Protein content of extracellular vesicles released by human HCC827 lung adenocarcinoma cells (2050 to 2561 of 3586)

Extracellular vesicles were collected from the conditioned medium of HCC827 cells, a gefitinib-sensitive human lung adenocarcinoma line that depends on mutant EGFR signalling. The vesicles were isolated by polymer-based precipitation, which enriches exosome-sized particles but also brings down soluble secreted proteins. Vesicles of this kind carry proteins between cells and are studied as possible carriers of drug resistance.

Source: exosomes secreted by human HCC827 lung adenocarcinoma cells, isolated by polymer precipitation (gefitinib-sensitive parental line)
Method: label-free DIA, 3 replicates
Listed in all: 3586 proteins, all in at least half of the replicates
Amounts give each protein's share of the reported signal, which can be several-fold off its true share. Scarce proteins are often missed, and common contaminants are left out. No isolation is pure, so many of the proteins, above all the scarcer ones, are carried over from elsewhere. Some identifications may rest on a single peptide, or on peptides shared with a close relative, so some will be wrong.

gene_name	accession	abundance (ppm)	known_location
OSBPL9	Q96SU4	35	late endosome membrane and Golgi
RBM10	P98175	35	nucleus
RTN4	Q9NQC3	35	endoplasmic reticulum and cell membrane
NSFL1C	Q9UNZ2	35	nucleus and Golgi
LIG1	P18858	35	nucleus
CDC23	Q9UJX2	35	
NCAPH	Q15003	35	nucleus and cytoplasm
POMGNT1	Q8WZA1	35	Golgi
FN3K	Q9H479	35	
DBI	P07108	35	endoplasmic reticulum and Golgi
DDOST	P39656	35	endoplasmic reticulum
NPC1	O15118	35	late endosome membrane and lysosome
SQSTM1	Q13501	35	cytoplasmic vesicle and autophagosome
DR1	Q01658	35	nucleus
TNKS1BP1	Q9C0C2	35	nucleus and cytoplasm
EPHB2	P29323	35	cell membrane and cell projection
SF1	Q15637	35	nucleus
MTHFD1L	Q6UB35	35	mitochondrion
PWP2	Q15269	35	nucleus and nucleolus
PSMA3	P25788	35	cytoplasm and nucleus
TCERG1	O14776	35	nucleus
PARD6B	Q9BYG5	35	cytoplasm and cell membrane
PCYT1A	P49585	35	cytoplasm and cytosol
MRPL15	Q9P015	34	mitochondrion
DHX29	Q7Z478	34	cytoplasm
FMR1	Q06787	34	cytoplasm and cytoplasmic ribonucleoprotein granule
SF3B4	Q15427	34	nucleus
ARF5	P84085	34	Golgi and cytoplasm
ATP6V1G1	O75348	34	apical cell membrane
FBXW2	Q9UKT8	34	
PSMB6	P28072	34	cytoplasm and nucleus
SCARB2	Q14108	34	lysosome
BAZ1B	Q9UIG0	34	nucleus
TOMM70	O94826	34	mitochondrion
GMDS	O60547	34	
DCTD	P32321	34	
MTMR1	Q13613	34	cell membrane and cytoplasm
CPD	O75976	34	cell membrane
NACA	E9PAV3	34	cytoplasm and nucleus
ABCF1	Q8NE71	34	cytoplasm and nucleus
NPTN	Q9Y639	34	cell membrane and postsynaptic density
MPRIP	Q6WCQ1	34	cytoplasm and cytoskeleton
WDR11	Q9BZH6	34	cytoplasm and cytoskeleton
SMCHD1	A6NHR9	34	chromosome
WDR5	P61964	34	nucleus
LAMP2	P13473	34	lysosome and endosome membrane
GRIPAP1	Q4V328	34	early endosome membrane and recycling endosome membrane
UROD	P06132	34	cytoplasm and cytosol
RPS10	P46783	34	cytoplasm and nucleus
ABHD11	Q8NFV4	34	mitochondrion
LCMT1	Q9UIC8	34	
CD55	P08174	33	cell membrane and secreted
SMARCD2	Q92925	33	nucleus
COL4A2	P08572	33	secreted and extracellular space
PALS1	Q8N3R9	33	Golgi and cell membrane
KTI12	Q96EK9	33	
ZNF622	Q969S3	33	cytoplasm and nucleus
RNASET2	O00584	33	secreted and lysosome
MED30	Q96HR3	33	nucleus
DPY30	Q9C005	33	nucleus and Golgi
MAPK14	Q16539	33	cytoplasm and nucleus
PGRMC2	O15173	33	membrane and nucleus
NSF	P46459	33	cytoplasm
RBPJ/RBPJL	Q06330	33	nucleus and cytoplasm
FIBP	O43427	33	nucleus and endomembrane system
LCK	P06239	33	cell membrane and cytoplasm
SLK	Q9H2G2	33	cytoplasm
PPP2R1B	P30154	33	
BUB1B	O60566	33	cytoplasm and nucleus
TBC1D9B	Q66K14	33	membrane
PCDHA4	Q9UN74	33	cell membrane
STK24	Q9Y6E0	33	cytoplasm and nucleus
KDM3B	Q7LBC6	33	nucleus
MRTO4	Q9UKD2	33	nucleus and nucleolus
ALDH2	P05091	33	mitochondrion
VPS51	Q9UID3	33	Golgi and recycling endosome
SLC43A3	Q8NBI5	33	basolateral cell membrane
PHYKPL	Q8IUZ5	33	mitochondrion
CPT2	P23786	33	mitochondrion
PI4K2A	Q9BTU6	33	Golgi and membrane raft
PPP2CB	P62714	32	cytoplasm and nucleus
NUDC	Q9Y266	32	cytoplasm and cytoskeleton
TRIM21	P19474	32	cytoplasm and cytoplasmic vesicle
PFKL	P17858	32	cytoplasm
UVRAG	Q9P2Y5	32	late endosome and lysosome
NELFB	Q8WX92	32	nucleus
VPS18	Q9P253	32	late endosome membrane and lysosome
XAB2	Q9HCS7	32	nucleus
MAPK13	O15264	32	
PPM1F	P49593	32	
TK1	P04183	32	cytoplasm
GRK2	P25098	32	cytoplasm and cell membrane
RBMX/RBMXL1	P38159	32	nucleus
SAE1	Q9UBE0	32	nucleus
KHDRBS1	Q07666	32	nucleus and cytoplasm
AP3M1	Q9Y2T2	32	Golgi and cytoplasmic vesicle membrane
MAP4	P27816	32	cytoplasm and cytoskeleton
XRN1	Q8IZH2	32	cytoplasm
MPZL2	O60487	32	membrane
IPO13	O94829	32	cytoplasm and nucleus
MON2	Q7Z3U7	32	early endosome membrane
CTSL	P07711	32	lysosome and apical cell membrane
TCOF1	Q13428	32	nucleus and nucleolus
TNS3	Q68CZ2	32	cell junction and focal adhesion
LZTFL1	Q9NQ48	32	cytoplasm
PLIN3	O60664	31	lipid droplet and endosome membrane
TM4SF18	Q96CE8	31	membrane
TUBB2A/TUBB2B	Q13885	31	cytoplasm and cytoskeleton
GLOD4	Q9HC38	31	mitochondrion
NOL6	Q9H6R4	31	nucleus and nucleolus
ARRDC1	Q8N5I2	31	cell membrane
WASF1	Q92558	31	cytoplasm and cytoskeleton
NUDCD1	Q96RS6	31	cytoplasm and nucleus
RSU1	Q15404	31	
INTS14	Q96SY0	31	nucleus
ZER1	Q7Z7L7	31	
SNX8	Q9Y5X2	31	early endosome membrane
MBD2	Q9UBB5	31	nucleus and chromosome
POLR3E	Q9NVU0	31	nucleus
HPCAL1	P37235	31	membrane
TXNDC16	Q9P2K2	31	secreted and endoplasmic reticulum
RNASEH2A	O75792	31	nucleus
TIMM8A	O60220	31	mitochondrion
ACTR6	Q9GZN1	31	cytoplasm and cytoskeleton
RPRD1A	Q96P16	31	nucleus
MON1A	Q86VX9	31	
ARFGAP1	Q8N6T3	30	cytoplasm and Golgi
PDCD4	Q53EL6	30	nucleus and cytoplasm
SCRN3	Q0VDG4	30	
ELP3	Q9H9T3	30	cytoplasm and nucleus
SMAD9/SMAD3/SMAD2/…	O15198	30	cytoplasm and nucleus
MED16	Q9Y2X0	30	nucleus
TRIP12	Q14669	30	nucleus and nucleoplasm
CZIB	Q9NWV4	30	
CIAO1	O76071	30	cytoplasm
MED22	Q15528	30	nucleus
MYH14	Q7Z406	30	
GTPBP1	O00178	30	cytoplasm
IMPDH1	P20839	30	cytoplasm and nucleus
ANKRD50	Q9ULJ7	30	endosome
ERCC3	P19447	30	nucleus
PPP1R7	Q15435	30	nucleus
CSNK1G3	Q9Y6M4	30	cytoplasm
PLBD2	Q8NHP8	30	lysosome
CREG1	O75629	30	secreted
XPO6	Q96QU8	30	nucleus and cytoplasm
FLT4	P35916	30	cell membrane and cytoplasm
USP19	O94966	30	endoplasmic reticulum
CACYBP	Q9HB71	29	nucleus and cytoplasm
NSDHL	Q15738	29	endoplasmic reticulum and lipid droplet
TNPO2	O14787	29	cytoplasm and nucleus
PPP2R5E	Q16537	29	cytoplasm
PFDN6	O15212	29	
HEXD	Q8WVB3	29	cytoplasm and nucleus
DLD	P09622	29	mitochondrion and nucleus
GDPGP1	Q6ZNW5	29	cytoplasm
CDK1	P06493	29	nucleus and cytoplasm
HDAC6	Q9UBN7	29	cytoplasm and cytoskeleton
GOLT1B	Q9Y3E0	29	Golgi
TXN2	Q99757	29	mitochondrion
DMXL1	Q9Y485	29	
PPIE	Q9UNP9	29	nucleus
COG3	Q96JB2	29	Golgi
U2SURP	O15042	29	nucleus
ZPR1	O75312	29	nucleus and nucleolus
IPO8	O15397	29	cytoplasm and nucleus
FKBP5	Q13451	29	cytoplasm and nucleus
CCNY	Q8ND76	29	cell membrane and nucleus
RPL38	P63173	29	cytoplasm
GALNT4	Q8N4A0	29	Golgi
CIT	O14578	29	cytoplasm
CHKA	P35790	29	cytoplasm and cytosol
ZFAND1	Q8TCF1	29	cytoplasm and stress granule
SH3BGRL3	Q9H299	29	cytoplasm and cytosol
PPP1R8	Q12972	29	nucleus and cytoplasm
NUP54	Q7Z3B4	29	nucleus and nuclear pore complex
SP100	P23497	29	nucleus and pml body
DDRGK1	Q96HY6	28	endoplasmic reticulum
RHEB	Q15382	28	endomembrane system and lysosome
SPRYD4	Q8WW59	28	
MVB12A	Q96EY5	28	cytoplasm and nucleus
DENND10	Q8TCE6	28	late endosome
PPP1R21	Q6ZMI0	28	early endosome
RTKN	Q9BST9	28	
AGR2	O95994	28	secreted and endoplasmic reticulum
PTPRG	P23470	28	membrane
EXOC1	Q9NV70	28	midbody and midbody ring
ATP6V1D	Q9Y5K8	28	membrane and cytoplasmic vesicle
USP10	Q14694	28	cytoplasm and nucleus
MATR3	P43243	28	nucleus
NUDCD3	Q8IVD9	28	
PRRC1	Q96M27	28	Golgi and cytoplasm
ARSA	P15289	28	endoplasmic reticulum and lysosome
PIK3R2	O00459	28	
ACP3	P15309	28	secreted and cell membrane
STK3	Q13188	28	cytoplasm and nucleus
NR2C2AP	Q86WQ0	28	nucleus
CAB39	Q9Y376	28	cytoplasm
ABCC3	O15438	28	basolateral cell membrane and basal cell membrane
PKN1	Q16512	28	cytoplasm and nucleus
NXN	Q6DKJ4	28	cytoplasm and cytosol
IDI1	Q13907	28	peroxisome
PLAT	P00750	28	secreted and extracellular space
STOM	P27105	28	cell membrane and cytoplasm
RHOA	P61586	28	cell membrane and cytoplasm
SUPT5H	O00267	28	nucleus
CSNK1A1	P48729	27	cytoplasm and cytoskeleton
RMND5A	Q9H871	27	nucleus and nucleoplasm
WDR13	Q9H1Z4	27	nucleus
FAH	P16930	27	
PSMB8	P28062	27	cytoplasm and nucleus
P4HA1	P13674	27	endoplasmic reticulum
TBC1D22A	Q8WUA7	27	
VBP1	P61758	27	cytoplasm and nucleus
VLDLR	P98155	27	cell membrane and membrane
AKR1C3	P42330	27	cytoplasm
CTBS	Q01459	27	lysosome
ANP32E	Q9BTT0	27	cytoplasm and nucleus
PES1	O00541	27	nucleus and nucleolus
EPN1	Q9Y6I3	27	cytoplasm and cell membrane
PSMD8	P48556	27	
STUB1	Q9UNE7	27	cytoplasm and nucleus
PPFIA1	Q13136	27	cytoplasm and cell cortex
LYPLA1	O75608	27	cytoplasm and cell membrane
TUBGCP2	Q9BSJ2	27	cytoplasm and cytoskeleton
CRYL1	Q9Y2S2	27	cytoplasm
RRP9	O43818	27	nucleus and nucleolus
PPM1H	Q9ULR3	27	nucleus and cytoplasm
GRN	P28799	27	secreted and lysosome
RAB6A	P20340	27	Golgi and cytoplasmic vesicle
FOCAD	Q5VW36	27	cell junction and focal adhesion
METTL13	Q8N6R0	27	cytoplasm and nucleus
WDSUB1	Q8N9V3	27	
THYN1	Q9P016	27	nucleus
RRS1	Q15050	26	nucleus and nucleolus
PALLD	Q8WX93	26	cytoplasm and cytoskeleton
PRKAG1	P54619	26	
RAD23B	P54727	26	nucleus and cytoplasm
UBXN1	Q04323	26	cytoplasm
OCLN	Q16625	26	cell membrane and cell junction
ENO2	P09104	26	cytoplasm and cell membrane
LSM4	Q9Y4Z0	26	nucleus
TRMT61A	Q96FX7	26	nucleus
STK38	Q15208	26	nucleus and cytoplasm
PRPSAP2	O60256	26	
NMD3	Q96D46	26	cytoplasm and nucleus
BPHL	Q86WA6	26	mitochondrion
HEATR5A	Q86XA9	26	
CLN5	O75503	26	lysosome and membrane
CPNE2	Q96FN4	26	cytoplasm and nucleus
LUZP1	Q86V48	26	cytoplasm and cytoskeleton
NADSYN1	Q6IA69	26	
SKIC2	Q15477	26	nucleus and cytoplasm
STAT6	P42226	26	cytoplasm and nucleus
COG7	P83436	26	Golgi
GET4	Q7L5D6	26	cytoplasm and cytosol
HEATR1	Q9H583	26	nucleus and nucleolus
EPB41L3	Q9Y2J2	26	cytoplasm and cytoskeleton
GSK3A	P49840	26	
UXT	Q9UBK9	26	cytoplasm and nucleus
PEF1	Q9UBV8	26	cytoplasm and endoplasmic reticulum
ANP32B	Q92688	26	nucleus and cytoplasm
CLCN7	P51798	25	lysosome
KEAP1	Q14145	25	cytoplasm and nucleus
SRI	P30626	25	cytoplasm and sarcoplasmic reticulum membrane
DCAF11	Q8TEB1	25	
GALK1	P51570	25	
OCRL	Q01968	25	cytoplasmic vesicle and phagosome membrane
BDH2	Q9BUT1	25	cytoplasm
CRKL	P46109	25	
ARMC10	Q8N2F6	25	endoplasmic reticulum and mitochondrion
ASB9	Q96DX5	25	mitochondrion
SEPHS2	Q99611	25	
ATP8B1	O43520	25	cell membrane and apical cell membrane
TOP1	P11387	25	nucleus and nucleolus
COG1	Q8WTW3	25	Golgi
DCAF6	Q58WW2	25	nucleus
ALDH18A1	P54886	25	mitochondrion
MMS19	Q96T76	25	nucleus and cytoplasm
PDPR	Q8NCN5	25	mitochondrion
GK2/GK/GK3	Q14410	25	mitochondrion and cytoplasm
MTMR6	Q9Y217	25	cytoplasm and endoplasmic reticulum
ABCC1	P33527	25	cell membrane and basolateral cell membrane
RAVER1	Q8IY67	25	nucleus and cytoplasm
B3GNT3	Q9Y2A9	25	Golgi
AAR2	Q9Y312	25	
SMPD1	P17405	24	lysosome and lipid droplet
F11R	Q9Y624	24	cell junction and tight junction
RELA	Q04206	24	nucleus and cytoplasm
SNRPD2	P62316	24	cytoplasm and cytosol
LPP	Q93052	24	nucleus and cytoplasm
NMT1	P30419	24	cytoplasm and cytosol
LAD1	O00515	24	secreted and extracellular space
FUBP3	Q96I24	24	nucleus
NUCB2	P80303	24	Golgi and membrane
SCRN2	Q96FV2	24	
MED17	Q9NVC6	24	nucleus
WASHC2A	Q641Q2	24	early endosome membrane and cell membrane
KDM2A	Q9Y2K7	24	nucleus and nucleoplasm
MCTS1	Q9ULC4	24	cytoplasm
CTH	P32929	24	cytoplasm
C4BPA	P04003	24	secreted
TLE1	Q04724	24	nucleus
COL4A1	P02462	24	secreted and extracellular space
H2AZ1/H2AZ2	P0C0S5	24	nucleus and chromosome
TPBG	Q13641	24	cell membrane
SMG8	Q8ND04	24	
FXR1	P51114	24	cytoplasm and cytoplasmic ribonucleoprotein granule
DNAAF10	Q96MX6	24	dynein axonemal particle
THADA	Q6YHU6	24	
PRKAA2	P54646	24	cytoplasm and nucleus
RBM39	Q14498	24	nucleus
MSTO1	Q9BUK6	24	mitochondrion and cytoplasm
RABEP1	Q15276	24	cytoplasm and early endosome
IMPACT	Q9P2X3	24	cytoplasm
THOC6	Q86W42	24	nucleus
BAX	Q07812	24	mitochondrion and cytoplasm
PIP4P1	Q86T03	24	late endosome membrane and lysosome
TPMT	P51580	24	cytoplasm
HOOK1	Q9UJC3	23	cytoplasm and cytoskeleton
STAM	Q92783	23	cytoplasm and early endosome membrane
M6PR	P20645	23	lysosome
SULT1A3/SULT1A4	P0DMM9	23	cytoplasm
FAM234A	Q9H0X4	23	membrane
UBE3C	Q15386	23	
ADD1	P35611	23	cytoplasm and cytoskeleton
MACROH2A1	O75367	23	nucleus and chromosome
CNP	P09543	23	membrane and melanosome
PSMG4	Q5JS54	23	
CHST14	Q8NCH0	23	Golgi
SUB1	P53999	23	nucleus
GBF1	Q92538	23	Golgi and endoplasmic reticulum
FKBP15	Q5T1M5	23	cytoplasm and cell projection
SCYL2	Q6P3W7	23	cytoplasmic vesicle and clathrin-coated vesicle
SRP14	P37108	23	cytoplasm
CHMP7	Q8WUX9	23	cytoplasm and nucleus
RIOK2	Q9BVS4	23	cytoplasm
ASCC2	Q9H1I8	23	nucleus
CNN2	Q99439	23	
WDR26	Q9H7D7	23	cytoplasm and nucleus
ESYT1	Q9BSJ8	23	endoplasmic reticulum and cell membrane
HEBP1	Q9NRV9	23	cytoplasm
FAM120A	Q9NZB2	23	cytoplasm and cell membrane
USP13	Q92995	23	cytoplasm
LAMP1	P11279	23	lysosome and endosome membrane
NSMCE3	Q96MG7	23	cytoplasm and nucleus
DNAAF5	Q86Y56	23	cytoplasm and dynein axonemal particle
DIAPH2	O60879	23	cytoplasm and cytosol
FUS	P35637	23	nucleus
LAMTOR2	Q9Y2Q5	23	late endosome membrane and lysosome
SFSWAP	Q12872	23	nucleus
IRAK1	P51617	23	cytoplasm and nucleus
DNAJB2	P25686	23	cytoplasm and nucleus
TUFM	P49411	23	mitochondrion
MED14	O60244	22	nucleus
MSH2	P43246	22	nucleus and chromosome
NANP	Q8TBE9	22	
SMARCE1	Q969G3	22	nucleus
SHC1	P29353	22	cytoplasm and cell junction
HGFAC	Q04756	22	secreted
ACBD3	Q9H3P7	22	Golgi and mitochondrion
DBT	P11182	22	mitochondrion
TCEAL4/TCEAL2	Q96EI5	22	nucleus
POLD4	Q9HCU8	22	nucleus
MED10	Q9BTT4	22	nucleus
BCAS2	O75934	22	nucleus and nucleolus
UBE2G1	P62253	22	
FKBP3	Q00688	22	nucleus
NMI	Q13287	22	cytoplasm and nucleus
LYZ	P61626	22	secreted
SLC39A14	Q15043	22	cell membrane and apical cell membrane
RCCD1	A6NED2	22	chromosome
AKR1C2	P52895	22	cytoplasm and cytosol
GRPEL1	Q9HAV7	22	mitochondrion
SNX12	Q9UMY4	22	membrane
AATF	Q9NY61	22	nucleus and nucleolus
TPST1	O60507	22	Golgi
HECTD3	Q5T447	22	cytoplasm and perinuclear region
SCP2	P22307	22	peroxisome and cytoplasm
AP1S3	Q96PC3	22	Golgi and cytoplasmic vesicle membrane
DOHH	Q9BU89	22	
FAM91A1	Q658Y4	22	Golgi and cytoplasmic vesicle
FNTB	P49356	22	
DBN1	Q16643	22	cytoplasm and cell projection
TTC38	Q5R3I4	22	
DOCK5	Q9H7D0	22	cytoplasm and cell membrane
FHIP1A	Q05DH4	22	
RSBN1	Q5VWQ0	22	nucleus
GCFC2	P16383	21	nucleus and nucleoplasm
NDUFS1	P28331	21	mitochondrion
PLA2G15	Q8NCC3	21	lysosome and secreted
SLFN5	Q08AF3	21	
GALNT18	Q6P9A2	21	Golgi
BCAS3	Q9H6U6	21	nucleus and cytoplasm
VCPIP1	Q96JH7	21	nucleus and cytoplasm
IST1	P53990	21	cytoplasmic vesicle and cytoplasm
PDS5A	Q29RF7	21	nucleus
NFKB2	Q00653	21	nucleus and cytoplasm
NME3	Q13232	21	mitochondrion and cytoplasm
KPNA6	O60684	21	
DCUN1D5	Q9BTE7	21	nucleus and cytoplasm
QRICH1	Q2TAL8	21	nucleus and cytoplasm
PRIM2	P49643	21	
PLSCR1	O15162	21	cell membrane and nucleus
CPN1	P15169	21	secreted and extracellular space
PARP9	Q8IXQ6	21	cytoplasm and cytosol
EPG5	Q9HCE0	21	cytoplasm and perinuclear region
PPIL3	Q9H2H8	21	
UBE2Z	Q9H832	21	cytoplasm and nucleus
TTC9C	Q8N5M4	21	
ALDH1B1	P30837	21	mitochondrion
PRPF39	Q86UA1	21	nucleus
ITSN2	Q9NZM3	21	cytoplasm
HS1BP3	Q53T59	21	
USP47	Q96K76	21	cytoplasm
DLGAP5	Q15398	21	nucleus and cytoplasm
RPS27A/UBB/UBC/…	P62979	21	cytoplasm and nucleus
TMPRSS11E	Q9UL52	21	cell membrane and secreted
GNAI1	P63096	21	nucleus and cytoplasm
MIER1	Q8N108	21	nucleus and cytoplasm
TXNDC9	O14530	21	cytoplasm and nucleus
ESRP1	Q6NXG1	21	nucleus
ASPSCR1	Q9BZE9	21	endomembrane system and endoplasmic reticulum
AACS	Q86V21	21	cytoplasm and cytosol
SYNJ2	O15056	21	cytoplasm and cell membrane
CLEC3B	P05452	21	secreted
S100A16	Q96FQ6	21	nucleus and nucleolus
WDR33	Q9C0J8	21	nucleus
RANGRF	Q9HD47	21	nucleus and cytoplasm
RING1	Q06587	20	nucleus
CPM	P14384	20	cell membrane
TCN2	P20062	20	secreted
RFC4	P35249	20	nucleus
ERBIN	Q96RT1	20	cell junction and hemidesmosome
GTF2E1	P29083	20	nucleus
CHEK1	O14757	20	nucleus and chromosome
HID1	Q8IV36	20	cytoplasm and Golgi
EIF4E	P06730	20	cytoplasm and p-body
CLP1	Q92989	20	nucleus
ATM	Q13315	20	nucleus and cytoplasmic vesicle
ADD3	Q9UEY8	20	cytoplasm and cytoskeleton
OSBPL11	Q9BXB4	20	late endosome membrane and Golgi
CMAS	Q8NFW8	20	nucleus
FBXO30	Q8TB52	20	
PIK3CA	P42336	20	
RRM2B	Q7LG56	20	cytoplasm and nucleus
NUP214	P35658	20	nucleus and nuclear pore complex
CDC5L	Q99459	20	nucleus and cytoplasm
ENTPD6	O75354	20	Golgi and secreted
ATP6V1F	Q16864	20	cytoplasmic vesicle and secretory vesicle
COMMD2	Q86X83	20	cytoplasm
CLPB	Q9H078	20	mitochondrion
GOLGA4	Q13439	20	cytoplasm and Golgi
AHCYL1	O43865	20	endoplasmic reticulum and cytoplasm
B4GALT1	P15291	20	Golgi and cell membrane
PATJ	Q8NI35	20	cell junction and tight junction
GGCT	O75223	20	
B3GAT3	O94766	20	Golgi
WDR91	A4D1P6	20	early endosome membrane and late endosome membrane
KCTD14	Q9BQ13	20	
PAK4/PAK6/PAK5	O96013	20	cytoplasm
TRIP11	Q15643	20	Golgi and cytoplasm
C2CD5	Q86YS7	20	cytoplasmic vesicle membrane and cytoplasm
DOP1B	Q9Y3R5	19	early endosome membrane and Golgi
RCOR1	Q9UKL0	19	nucleus
MPHOSPH6	Q99547	19	nucleus and nucleolus
KBTBD2	Q8IY47	19	
HCFC1	P51610	19	cytoplasm and nucleus
RGN	Q15493	19	cytoplasm
PURA	Q00577	19	nucleus
GATD3	P0DPI2	19	mitochondrion
TNFAIP2	Q03169	19	
PSPH	P78330	19	cytoplasm and cytosol
DNAJC9	Q8WXX5	19	nucleus and cytoplasm
PCDHA11	Q9Y5I1	19	cell membrane
CD46	P15529	19	cytoplasmic vesicle and secretory vesicle
COL6A2	P12110	19	secreted and extracellular space
SEMA3C	Q99985	19	secreted
CYB5R3	P00387	19	endoplasmic reticulum and mitochondrion
SPR	P35270	19	cytoplasm
GNPTG	Q9UJJ9	19	secreted and Golgi
IFT27	Q9BW83	19	cell projection and cilium
RPL37A	P61513	19	cytoplasm
TRRAP	Q9Y4A5	19	nucleus
ACADVL	P49748	19	mitochondrion
GSTZ1	O43708	19	cytoplasm
CST7	O76096	19	secreted and cytoplasm
NCSTN	Q92542	19	membrane and cytoplasmic vesicle membrane
ARL3	P36405	19	Golgi and cytoplasm
CPNE3	O75131	19	nucleus and cytoplasm
CAT	P04040	19	peroxisome
PPP4R2	Q9NY27	19	cytoplasm and cytoskeleton
STXBP3	O00186	19	cytoplasm and cytosol
MED8	Q96G25	19	nucleus
C3P1	Q6ZMU1	18	
DYM	Q7RTS9	18	cytoplasm and Golgi
ERCC4	Q92889	18	nucleus and chromosome
RRAGC	Q9HB90	18	cytoplasm and nucleus
KLHL12	Q53G59	18	cytoplasmic vesicle and copii-coated vesicle
NUP133	Q8WUM0	18	nucleus and nuclear pore complex
RCN2	Q14257	18	endoplasmic reticulum
HMGCL	P35914	18	mitochondrion and peroxisome
GFM1	Q96RP9	18	mitochondrion
IFIT5	Q13325	18	cell projection and ruffle membrane
SAMD4B	Q5PRF9	18	cytoplasm and nucleus
BAG5	Q9UL15	18	
ZC3HAV1	Q7Z2W4	18	cytoplasm and nucleus
MAPK3	P27361	18	cytoplasm and nucleus
GPX1	P07203	18	cytoplasm and mitochondrion
UTRN	P46939	18	postsynaptic cell membrane and cytoplasm
SNX16	P57768	18	early endosome membrane and late endosome membrane
UBAC1	Q9BSL1	18	cytoplasm